Lipids in heads of alpha-synuclein-expressing Drosophila with and without glial Ak1 knockdown

Flies express human alpha-synuclein in neurons as a model of Parkinson's disease neurodegeneration. In one group, adenylate kinase 1 (Ak1), which interconverts ATP, AMP and ADP and so sits upstream of adenosine, is also knocked down by RNAi in glia. Whole adult heads were profiled by reversed-phase LC-MS in positive mode, which mainly captures lipids.

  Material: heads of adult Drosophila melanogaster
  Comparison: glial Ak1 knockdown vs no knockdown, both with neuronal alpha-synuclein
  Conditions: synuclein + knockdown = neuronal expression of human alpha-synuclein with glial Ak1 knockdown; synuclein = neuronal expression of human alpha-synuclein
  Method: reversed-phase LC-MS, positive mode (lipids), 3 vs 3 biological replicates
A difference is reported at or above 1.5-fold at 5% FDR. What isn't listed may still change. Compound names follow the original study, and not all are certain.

Of 138 compounds compared, none was higher and 2 lower in “synuclein + knockdown” than in “synuclein”.

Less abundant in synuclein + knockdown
  TG 43:0; 1.9-fold, 3/3 agree, q=0.01
  TG 41:0; 1.6-fold, 3/3 agree, q=0.04

Two odd-chain triglycerides, TG 43:0 and TG 41:0, are lower with glial Ak1 knockdown. Triglycerides in heads come largely from the fat body packed around the brain, not from neurons or glia.